## VPS1, Dynamin-like GTPase in Candida albicans [A0A1D8PN45]

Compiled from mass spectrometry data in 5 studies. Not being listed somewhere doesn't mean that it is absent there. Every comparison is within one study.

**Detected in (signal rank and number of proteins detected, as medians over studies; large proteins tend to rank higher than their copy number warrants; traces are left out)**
- cultured cells	no. 580 of 3600 (3 studies, 490 to 630)
- bone marrow-derived macrophages (Mus musculus with Candida albicans)	no. 1500 of 9300 (1 study)

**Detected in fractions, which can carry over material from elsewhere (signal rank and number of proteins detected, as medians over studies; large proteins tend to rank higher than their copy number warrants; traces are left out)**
- cultured cells, mitochondria	no. 170 of 2000 (1 study)

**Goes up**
- Lee medium vs YNB minimal medium [Candida albicans SC5314 cells]: 1.9x (n=4)